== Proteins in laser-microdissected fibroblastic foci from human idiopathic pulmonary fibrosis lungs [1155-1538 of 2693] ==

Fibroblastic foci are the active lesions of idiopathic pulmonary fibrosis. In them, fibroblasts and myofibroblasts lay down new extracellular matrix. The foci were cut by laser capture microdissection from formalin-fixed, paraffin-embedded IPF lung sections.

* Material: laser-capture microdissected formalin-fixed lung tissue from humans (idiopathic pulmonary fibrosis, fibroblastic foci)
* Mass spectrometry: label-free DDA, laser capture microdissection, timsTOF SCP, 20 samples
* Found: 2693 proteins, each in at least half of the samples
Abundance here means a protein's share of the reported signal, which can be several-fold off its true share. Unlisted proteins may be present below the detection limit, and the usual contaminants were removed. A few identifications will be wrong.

gene	protein	amount (ppm)	seen_in
PSMD12	26S proteasome non-ATPase regulatory subunit 12	46	20/20
SYNPO	Synaptopodin	46	20/20
ACOT1	Acyl-coenzyme A thioesterase 1	46	20/20
MGP	Matrix Gla protein	46	20/20
THBS2	Thrombospondin-2	46	18/20
LRRFIP1	Leucine-rich repeat flightless-interacting protein 1	46	20/20
RPS27	Small ribosomal subunit protein eS27	46	20/20
POF1B	Protein POF1B	46	19/20
C1S	Complement C1s subcomponent	46	20/20
LSP1	Lymphocyte-specific protein 1	46	20/20
MYH3	Myosin-3	46	18/20
FDPS	Farnesyl pyrophosphate synthase	46	20/20
PNP	Purine nucleoside phosphorylase	46	20/20
HYDIN	Hydrocephalus-inducing protein homolog	46	15/20
SLC25A12	Electrogenic aspartate/glutamate antiporter SLC25A12, mitochondrial	46	20/20
FHL2	Four and a half LIM domains protein 2	45	20/20
GYG1	Glycogenin-1	45	20/20
IMPDH2	Inosine-5'-monophosphate dehydrogenase 2	45	20/20
NIPSNAP2	Protein NipSnap homolog 2	45	20/20
TPT1	Translationally-controlled tumor protein	45	20/20
CSDE1	Cold shock domain-containing protein E1	45	20/20
PPP3CA	Protein phosphatase 3 catalytic subunit alpha	45	20/20
TMPO	Lamina-associated polypeptide 2, isoforms beta/gamma	45	20/20
MT-CO2	Cytochrome c oxidase subunit 2	45	20/20
UQCRFS1	Cytochrome b-c1 complex subunit Rieske, mitochondrial	45	20/20
SLC25A4	ADP/ATP translocase 1	44	20/20
NDUFS1	NADH-ubiquinone oxidoreductase 75 kDa subunit, mitochondrial	44	20/20
CTSV	Cathepsin L2	44	20/20
XPO1	Exportin-1	44	20/20
PDXK	Pyridoxal kinase	44	20/20
MBNL1	Muscleblind-like protein 1	44	20/20
PPFIBP1	Liprin-beta-1	44	20/20
COL8A2	Collagen alpha-2(VIII) chain	44	20/20
YBX3	Y-box-binding protein 3	44	20/20
EIF3D	Eukaryotic translation initiation factor 3 subunit D	44	20/20
RPS15	Small ribosomal subunit protein uS19	44	20/20
FKBP1A	Peptidyl-prolyl cis-trans isomerase FKBP1A	43	20/20
HADH	Hydroxyacyl-coenzyme A dehydrogenase, mitochondrial	43	20/20
P4HA2	Prolyl 4-hydroxylase subunit alpha-2	43	18/20
SERPIND1	Heparin cofactor 2	43	20/20
UPP1	Uridine phosphorylase 1	43	10/20
TPR	Nucleoprotein TPR	43	20/20
ITGA5	Integrin alpha-5	43	20/20
RPS24	Small ribosomal subunit protein eS24	43	20/20
RPL38	Large ribosomal subunit protein eL38	43	20/20
RPL21	Large ribosomal subunit protein eL21	43	20/20
DUSP3	Dual specificity protein phosphatase 3	43	20/20
CFL2	Cofilin-2	43	20/20
BCAM	Basal cell adhesion molecule	43	20/20
MAGOHB	Protein mago nashi homolog 2	43	20/20
SCP2	Sterol carrier protein 2	43	19/20
QSOX1	Sulfhydryl oxidase 1	43	20/20
DPP3	Dipeptidyl peptidase 3	42	20/20
CRTAP	Cartilage-associated protein	42	19/20
FAP	Prolyl endopeptidase FAP	42	15/20
OLFML1	Olfactomedin-like protein 1	42	20/20
RAB27A	Ras-related protein Rab-27A	42	20/20
ASS1	Argininosuccinate synthase	42	20/20
USP7	Ubiquitin carboxyl-terminal hydrolase 7	42	18/20
OLFML3	Olfactomedin-like protein 3	42	20/20
MECP2	Methyl-CpG-binding protein 2	42	20/20
RAI14	Ankycorbin	42	18/20
SHMT2	Serine hydroxymethyltransferase, mitochondrial	42	20/20
EIF3I	Eukaryotic translation initiation factor 3 subunit I	42	20/20
SF3B1	Splicing factor 3B subunit 1	42	20/20
OTUB1	Ubiquitin thioesterase OTUB1	42	19/20
KIAA1217	Sickle tail protein homolog	42	18/20
PLD3	5'-3' exonuclease PLD3	42	20/20
GFPT1	Glutamine--fructose-6-phosphate aminotransferase [isomerizing] 1	42	19/20
IGHV3-72	Immunoglobulin heavy variable 3-72	42	20/20
CBX3	Chromobox protein homolog 3	42	20/20
ETF1	Eukaryotic peptide chain release factor subunit 1	42	20/20
SNRPD3	Small nuclear ribonucleoprotein Sm D3	42	20/20
MPST	3-mercaptopyruvate sulfurtransferase	41	19/20
ME2	NAD-dependent malic enzyme, mitochondrial	41	20/20
C7	Complement component C7	41	20/20
RALA	Ras-related protein Ral-A	41	20/20
PPP1R7	Protein phosphatase 1 regulatory subunit 7	41	20/20
CYCS	Cytochrome c	41	20/20
TARDBP	TAR DNA-binding protein 43	41	20/20
SRPRB	Signal recognition particle receptor subunit beta	41	20/20
OLA1	Obg-like ATPase 1	41	20/20
TBCB	Tubulin-folding cofactor B	41	20/20
CLINT1	Clathrin interactor 1	41	20/20
NDUFB5	NADH dehydrogenase [ubiquinone] 1 beta subcomplex subunit 5, mitochondrial	41	20/20
UGT1A6	UDP-glucuronosyltransferase 1A6	41	10/20
EIF3F	Eukaryotic translation initiation factor 3 subunit F	40	20/20
GSPT1	Eukaryotic peptide chain release factor GTP-binding subunit ERF3A	40	20/20
S100A14	Protein S100-A14	40	20/20
NCLN	BOS complex subunit NCLN	40	13/20
DEK	Protein DEK	40	16/20
LIMS1	LIM and senescent cell antigen-like-containing domain protein 1	40	20/20
EIF6	Eukaryotic translation initiation factor 6	40	19/20
STK11IP	Serine/threonine-protein kinase 11-interacting protein	40	17/20
PSMD14	26S proteasome non-ATPase regulatory subunit 14	40	20/20
CFHR1	Complement factor H-related protein 1	40	20/20
MYO1E	Unconventional myosin-Ie	40	20/20
DDX46	Probable ATP-dependent RNA helicase DDX46	40	20/20
POR	NADPH--cytochrome P450 reductase	40	20/20
TXNRD1	Thioredoxin reductase 1, cytoplasmic	40	20/20
RPL18A	Large ribosomal subunit protein eL20	40	18/20
PTBP3	Polypyrimidine tract-binding protein 3	39	20/20
MMRN1	Multimerin-1	39	20/20
EIF3G	Eukaryotic translation initiation factor 3 subunit G	39	20/20
ALKBH5	RNA demethylase ALKBH5	39	14/20
HIP1	Huntingtin-interacting protein 1	39	20/20
SACM1L	Phosphatidylinositol-3-phosphatase SAC1	39	20/20
TRIM25	E3 ubiquitin/ISG15 ligase TRIM25	39	20/20
EWSR1	RNA-binding protein EWS	39	20/20
TMT1A	Thiol S-methyltransferase TMT1A	39	20/20
ABCE1	ATP-binding cassette sub-family E member 1	39	20/20
ATP5ME	ATP synthase F(0) complex subunit e, mitochondrial	39	20/20
SH3PXD2B	SH3 and PX domain-containing protein 2B	39	19/20
LEMD2	LEM domain-containing protein 2	39	20/20
S100A16	Protein S100-A16	39	20/20
DNAH2	Dynein axonemal heavy chain 2	38	17/20
GAA	Lysosomal alpha-glucosidase	38	20/20
NUCKS1	Nuclear ubiquitous casein and cyclin-dependent kinase substrate 1	38	20/20
ALAD	Delta-aminolevulinic acid dehydratase	38	20/20
HMGB2	High mobility group protein B2	38	20/20
TNPO1	Transportin-1	38	20/20
VPS13C	Intermembrane lipid transfer protein VPS13C	38	20/20
F2	Prothrombin	38	20/20
MRPS6	Small ribosomal subunit protein bS6m	38	18/20
CRYAB	Alpha-crystallin B chain	38	20/20
RPS12	Small ribosomal subunit protein eS12	38	20/20
ARF5	ADP-ribosylation factor 5	38	20/20
BZW1	eIF5-mimic protein 2	38	20/20
RAB1B	Ras-related protein Rab-1B	38	20/20
STX12	Syntaxin-12	38	20/20
CPPED1	Serine/threonine-protein phosphatase CPPED1	38	20/20
PPP1R12B	Protein phosphatase 1 regulatory subunit 12B	38	20/20
GBE1	1,4-alpha-glucan-branching enzyme	38	20/20
GGA2	ADP-ribosylation factor-binding protein GGA2	37	16/20
AKAP9	A-kinase anchor protein 9	37	17/20
IGHV1-18	Immunoglobulin heavy variable 1-18	37	20/20
DYNLRB1	Dynein light chain roadblock-type 1	37	20/20
ELOB	Elongin-B	37	20/20
DNPEP	Aspartyl aminopeptidase	37	20/20
UBA2	SUMO-activating enzyme subunit 2	37	19/20
IARS2	Isoleucine--tRNA ligase, mitochondrial	37	20/20
PRKAA1	5'-AMP-activated protein kinase catalytic subunit alpha-1	37	20/20
SMC1A	Structural maintenance of chromosomes protein 1A	37	20/20
DHRS7	Dehydrogenase/reductase SDR family member 7	36	20/20
ENO2	Gamma-enolase	36	20/20
BANF1	Barrier-to-autointegration factor	36	20/20
ACP1	Low molecular weight phosphotyrosine protein phosphatase	36	20/20
PLOD1	Procollagen-lysine,2-oxoglutarate 5-dioxygenase 1	36	20/20
TUBB3	Tubulin beta-3 chain	36	17/20
PPP1CB	Serine/threonine-protein phosphatase PP1-beta catalytic subunit	36	20/20
PRG2	Bone marrow proteoglycan	36	19/20
SERPINB7	Serpin B7	36	20/20
GGT5	Glutathione hydrolase 5 proenzyme	36	20/20
AMY1B	Alpha-amylase 1B	36	20/20
GCN1	Stalled ribosome sensor GCN1	36	19/20
CFAP69	Cilia- and flagella-associated protein 69	36	15/20
ITGA7	Integrin alpha-7	36	18/20
GSTK1	Glutathione S-transferase kappa 1	36	20/20
NCKAP1	Nck-associated protein 1	36	20/20
GNG2	Guanine nucleotide-binding protein G(I)/G(S)/G(O) subunit gamma-2	35	20/20
CLC	Galectin-10	35	19/20
RBM8A	RNA-binding protein 8A	35	20/20
PTGR1	Prostaglandin reductase 1	35	20/20
PALM2AKAP2	PALM2-AKAP2 fusion protein	35	19/20
LNPEP	Leucyl-cystinyl aminopeptidase	35	13/20
ECM1	Extracellular matrix protein 1	35	20/20
DHX15	ATP-dependent RNA helicase DHX15	35	20/20
C1QBP	Complement component 1 Q subcomponent-binding protein, mitochondrial	35	20/20
IMPA1	Inositol monophosphatase 1	35	20/20
FILIP1L	Filamin A-interacting protein 1-like	35	20/20
LONP1	Lon protease homolog, mitochondrial	35	20/20
ENSA	Alpha-endosulfine	35	20/20
HSPH1	Heat shock protein 105 kDa	35	19/20
TPP2	Tripeptidyl-peptidase 2	34	20/20
TSTD1	Thiosulfate:glutathione sulfurtransferase	34	16/20
SAR1A	Small COPII coat GTPase SAR1A	34	20/20
DOCK1	Dedicator of cytokinesis protein 1	34	20/20
IFI16	Gamma-interferon-inducible protein 16	34	20/20
POGLUT3	Protein O-glucosyltransferase 3	34	19/20
COPS2	COP9 signalosome complex subunit 2	34	20/20
GATD3B	Putative glutamine amidotransferase-like class 1 domain-containing protein 3B, mitochondrial	34	20/20
SDR9C7	Short-chain dehydrogenase/reductase family 9C member 7	34	20/20
MIA2	Melanoma inhibitory activity protein 2	34	14/20
QKI	KH domain-containing RNA-binding protein QKI	34	19/20
SPCS2	Signal peptidase complex subunit 2	34	20/20
FKBP5	Peptidyl-prolyl cis-trans isomerase FKBP5	34	17/20
LGALS3BP	Galectin-3-binding protein	34	17/20
PSMD1	26S proteasome non-ATPase regulatory subunit 1	34	20/20
ABI3BP	Target of Nesh-SH3	34	20/20
ERAP1	Endoplasmic reticulum aminopeptidase 1	34	20/20
COMT	Catechol O-methyltransferase	34	20/20
RO60	RNA-binding protein RO60	34	20/20
PFDN1	Prefoldin subunit 1	34	20/20
ECI1	Enoyl-CoA delta isomerase 1, mitochondrial	34	20/20
PPA2	Inorganic pyrophosphatase 2, mitochondrial	34	20/20
SUSD2	Sushi domain-containing protein 2	34	20/20
HNRNPUL1	Heterogeneous nuclear ribonucleoprotein U-like protein 1	34	20/20
VPS29	Vacuolar protein sorting-associated protein 29	34	18/20
PURA	Transcriptional activator protein Pur-alpha	33	20/20
CLEC3B	Tetranectin	33	19/20
ZFYVE19	Abscission/NoCut checkpoint regulator	33	12/20
ME1	NADP-dependent malic enzyme	33	20/20
ZNF638	Zinc finger protein 638	33	19/20
HAL	Histidine ammonia-lyase	33	20/20
EIF1AY	Eukaryotic translation initiation factor 1A, Y-chromosomal	33	20/20
FKBP3	Peptidyl-prolyl cis-trans isomerase FKBP3	33	20/20
RAB3D	Ras-related protein Rab-3D	33	20/20
LUC7L2	Putative RNA-binding protein Luc7-like 2	33	20/20
FUBP3	Far upstream element-binding protein 3	33	20/20
EML2	Echinoderm microtubule-associated protein-like 2	33	20/20
SRPX	Sushi repeat-containing protein SRPX	33	19/20
CPVL	Probable serine carboxypeptidase CPVL	33	20/20
CSK	Tyrosine-protein kinase CSK	33	20/20
PCOLCE	Procollagen C-endopeptidase enhancer 1	33	19/20
DCAF5	DDB1- and CUL4-associated factor 5	33	13/20
SNTB1	Beta-1-syntrophin	33	20/20
ATP6V1G1	V-type proton ATPase subunit G 1	33	20/20
MAPK3	Mitogen-activated protein kinase 3	33	20/20
HEBP1	Heme-binding protein 1	32	20/20
CDC5L	Cell division cycle 5-like protein	32	20/20
PGAM5	Serine/threonine-protein phosphatase PGAM5, mitochondrial	32	20/20
GRHPR	Glyoxylate reductase/hydroxypyruvate reductase	32	20/20
VTA1	Vacuolar protein sorting-associated protein VTA1 homolog	32	18/20
PIP4K2A	Phosphatidylinositol 5-phosphate 4-kinase type-2 alpha	32	20/20
PRKAG1	5'-AMP-activated protein kinase subunit gamma-1	32	20/20
DTNA	Dystrobrevin alpha	32	20/20
EIF4G2	Eukaryotic translation initiation factor 4 gamma 2	32	20/20
PTPN6	Tyrosine-protein phosphatase non-receptor type 6	32	20/20
LARS1	Leucine--tRNA ligase, cytoplasmic	32	20/20
PRKACA	cAMP-dependent protein kinase catalytic subunit alpha	32	20/20
LYN	Tyrosine-protein kinase Lyn	32	20/20
SLIRP	SRA stem-loop-interacting RNA-binding protein, mitochondrial	32	20/20
C6	Complement component C6	32	20/20
ATP5F1EP2	ATP synthase subunit epsilon-like protein, mitochondrial	32	20/20
PRMT1	Protein arginine N-methyltransferase 1	32	20/20
FLII	Protein flightless-1 homolog	31	20/20
GTF2I	General transcription factor II-I	31	17/20
EIF3J	Eukaryotic translation initiation factor 3 subunit J	31	20/20
IGKV1-5	Immunoglobulin kappa variable 1-5	31	20/20
PMM2	Phosphomannomutase 2	31	20/20
IGLV1-47	Immunoglobulin lambda variable 1-47	31	20/20
SF3A1	Splicing factor 3A subunit 1	31	20/20
PTPN11	Tyrosine-protein phosphatase non-receptor type 11	31	20/20
RAB18	Ras-related protein Rab-18	31	20/20
ATP1B1	Sodium/potassium-transporting ATPase subunit beta-1	31	20/20
AGRN	Agrin	31	19/20
RNASE7	Ribonuclease 7	31	20/20
MAGT1	Dolichyl-diphosphooligosaccharide--protein glycosyltransferase subunit MAGT1	31	20/20
SLK	STE20-like serine/threonine-protein kinase	31	20/20
PSMC4	26S proteasome regulatory subunit 6B	31	20/20
APPL1	DCC-interacting protein 13-alpha	31	20/20
RAB5B	Ras-related protein Rab-5B	31	20/20
USP9X	Ubiquitin carboxyl-terminal hydrolase 9X	30	20/20
HSDL2	Hydroxysteroid dehydrogenase-like protein 2	30	20/20
LRG1	Leucine-rich alpha-2-glycoprotein	30	10/20
BTF3L4	Transcription factor BTF3 homolog 4	30	20/20
PRRC1	Protein PRRC1	30	20/20
SRP68	Signal recognition particle subunit SRP68	30	19/20
MYO6	Unconventional myosin-VI	30	20/20
LNPK	Endoplasmic reticulum junction formation protein lunapark	30	20/20
MXRA7	Matrix-remodeling-associated protein 7	30	20/20
GOLM2	Protein GOLM2	30	14/20
PABPN1	Polyadenylate-binding protein 2	30	20/20
ADSL	Adenylosuccinate lyase	30	18/20
IGKV3D-15	Immunoglobulin kappa variable 3D-15	30	20/20
DHX30	ATP-dependent RNA helicase DHX30	30	18/20
VAC14	Protein VAC14 homolog	30	19/20
STT3B	Dolichyl-diphosphooligosaccharide--protein glycosyltransferase subunit STT3B	30	20/20
CNOT3	CCR4-NOT transcription complex subunit 3	30	17/20
CCDC180	Coiled-coil domain-containing protein 180	30	16/20
RPS6KA3	Ribosomal protein S6 kinase alpha-3	30	20/20
YKT6	Synaptobrevin homolog YKT6	30	20/20
GSTM1	Glutathione S-transferase Mu 1	30	20/20
STXBP1	Syntaxin-binding protein 1	30	20/20
MAT2B	Methionine adenosyltransferase 2 subunit beta	29	20/20
PSMD9	26S proteasome non-ATPase regulatory subunit 9	29	19/20
ARPC1A	Actin-related protein 2/3 complex subunit 1A	29	20/20
SYPL1	Synaptophysin-like protein 1	29	20/20
ICAM1	Intercellular adhesion molecule 1	29	19/20
GPNMB	Transmembrane glycoprotein NMB	29	20/20
ITPR3	Inositol 1,4,5-trisphosphate-gated calcium channel ITPR3	29	18/20
BUB3	Mitotic checkpoint protein BUB3	29	20/20
SCPEP1	Retinoid-inducible serine carboxypeptidase	29	20/20
NEDD8	Ubiquitin-like protein NEDD8	29	20/20
THSD4	Thrombospondin type-1 domain-containing protein 4	29	20/20
DYNLL1	Dynein light chain 1, cytoplasmic	29	20/20
CD74	HLA class II histocompatibility antigen gamma chain	29	20/20
CYB5A	Cytochrome b5	29	20/20
CMPK1	UMP-CMP kinase	29	20/20
SLC25A1	Tricarboxylate transport protein, mitochondrial	29	20/20
PSMD6	26S proteasome non-ATPase regulatory subunit 6	29	20/20
C8G	Complement component C8 gamma chain	28	20/20
OPA1	Dynamin-like GTPase OPA1, mitochondrial	28	20/20
MNDA	Myeloid cell nuclear differentiation antigen	28	19/20
MAT2A	S-adenosylmethionine synthase isoform type-2	28	20/20
NAPRT	Nicotinate phosphoribosyltransferase	28	20/20
TXNDC17	Thioredoxin domain-containing protein 17	28	20/20
ATP5PF	ATP synthase peripheral stalk subunit F6, mitochondrial	28	20/20
DNAJB11	DnaJ homolog subfamily B member 11	28	19/20
DBT	Lipoamide acyltransferase component of branched-chain alpha-keto acid dehydrogenase complex, mitochondrial	28	19/20
SERPINB13	Serpin B13	28	17/20
SF3B2	Splicing factor 3B subunit 2	28	20/20
FUCA2	Plasma alpha-L-fucosidase	28	13/20
CDC73	Parafibromin	28	16/20
TMED2	Transmembrane emp24 domain-containing protein 2	28	18/20
CD151	CD151 antigen	28	16/20
GNAI3	Guanine nucleotide-binding protein G(i) subunit alpha-3	28	20/20
RALB	Ras-related protein Ral-B	28	20/20
SKP1	S-phase kinase-associated protein 1	27	20/20
IVD	Isovaleryl-CoA dehydrogenase, mitochondrial	27	19/20
PSMB9	Proteasome subunit beta type-9	27	19/20
RAB5A	Ras-related protein Rab-5A	27	20/20
GLRX3	Glutaredoxin-3	27	20/20
NANS	N-acetylneuraminate-9-phosphate synthase	27	18/20
EFTUD2	116 kDa U5 small nuclear ribonucleoprotein component	27	20/20
SCGB1D2	Secretoglobin family 1D member 2	27	19/20
ALDH18A1	Delta-1-pyrroline-5-carboxylate synthase	27	17/20
IQCG	Dynein regulatory complex protein 9	27	16/20
STOML2	Stomatin-like protein 2, mitochondrial	27	20/20
SPATS2L	SPATS2-like protein	27	18/20
PDXDC1	Pyridoxal-dependent decarboxylase domain-containing protein 1	27	20/20
PSMB3	Proteasome subunit beta type-3	27	20/20
ALDH4A1	Delta-1-pyrroline-5-carboxylate dehydrogenase, mitochondrial	27	20/20
SCIN	Scinderin	27	13/20
SNX4	Sorting nexin-4	27	13/20
RAB21	Ras-related protein Rab-21	26	20/20
ALDH16A1	Aldehyde dehydrogenase family 16 member A1	26	18/20
APOC3	Apolipoprotein C-III	26	20/20
PTPRC	Receptor-type tyrosine-protein phosphatase C	26	20/20
SRP14	Signal recognition particle 14 kDa protein	26	18/20
SCFD1	Sec1 family domain-containing protein 1	26	19/20
EIF3H	Eukaryotic translation initiation factor 3 subunit H	26	20/20
PHLDB1	Pleckstrin homology-like domain family B member 1	26	19/20
HRG	Histidine-rich glycoprotein	26	20/20
DNAJC8	DnaJ homolog subfamily C member 8	26	20/20
ATP6V1C1	V-type proton ATPase subunit C 1	26	20/20
ISOC2	Isochorismatase domain-containing protein 2	26	20/20
PALM	Paralemmin-1	26	19/20
CTNND1	Catenin delta-1	26	20/20
ALDH1A3	Retinaldehyde dehydrogenase 3	26	20/20
TFRC	Transferrin receptor protein 1	26	20/20
CSE1L	Exportin-2	26	20/20
NMT1	Glycylpeptide N-tetradecanoyltransferase 1	26	19/20
ALDH3A2	Aldehyde dehydrogenase family 3 member A2	26	20/20
LAMTOR4	Ragulator complex protein LAMTOR4	26	20/20
SCGB1A1	Uteroglobin	26	19/20
CZIB	CXXC motif containing zinc binding protein	26	20/20
IGKV3D-20	Immunoglobulin kappa variable 3D-20	26	20/20
CYB5B	Cytochrome b5 type B	26	20/20
FKBP7	Peptidyl-prolyl cis-trans isomerase FKBP7	26	18/20
DLAT	Dihydrolipoyllysine-residue acetyltransferase component of pyruvate dehydrogenase complex, mitochondrial	26	20/20
VPS52	Vacuolar protein sorting-associated protein 52 homolog	26	19/20
BPNT1	3'(2'),5'-bisphosphate nucleotidase 1	25	20/20
COMP	Cartilage oligomeric matrix protein	25	17/20
ISYNA1	Inositol-3-phosphate synthase 1	25	20/20
PYCARD	Apoptosis-associated speck-like protein containing a CARD	25	20/20
PPP1R12C	Protein phosphatase 1 regulatory subunit 12C	25	20/20
PRPS1	Ribose-phosphate pyrophosphokinase 1	25	20/20
LAMTOR1	Ragulator complex protein LAMTOR1	25	20/20
NUCB2	Nucleobindin-2	25	20/20
SFTPB	Pulmonary surfactant-associated protein B	25	20/20
RAB13	Ras-related protein Rab-13	25	19/20
SF1	Splicing factor 1	25	20/20
ATP6V0D1	V-type proton ATPase subunit d 1	25	20/20
PCNP	PEST proteolytic signal-containing nuclear protein	25	20/20
GFUS	GDP-L-fucose synthase	25	20/20
PTRHD1	Putative peptidyl-tRNA hydrolase PTRHD1	25	20/20
STK24	Serine/threonine-protein kinase 24	25	20/20
GLRX	Glutaredoxin-1	25	20/20
TMED4	Transmembrane emp24 domain-containing protein 4	25	18/20
SSR4	Translocon-associated protein subunit delta	25	20/20
LRPAP1	Alpha-2-macroglobulin receptor-associated protein	25	18/20
RPS28	Small ribosomal subunit protein eS28	25	20/20
VAMP8	Vesicle-associated membrane protein 8	25	20/20
COLEC12	Collectin-12	25	19/20
TWF2	Twinfilin-2	25	20/20
PUF60	Poly(U)-binding-splicing factor PUF60	25	20/20
NME2	Nucleoside diphosphate kinase B	24	19/20
IGKV2-24	Immunoglobulin kappa variable 2-24	24	20/20
CRABP2	Cellular retinoic acid-binding protein 2	24	20/20
KLKB1	Plasma kallikrein	24	19/20
ZC3HAV1	Zinc finger CCCH-type antiviral protein 1	24	20/20
CNPY2	Protein canopy homolog 2	24	20/20
GCDH	Glutaryl-CoA dehydrogenase, mitochondrial	24	19/20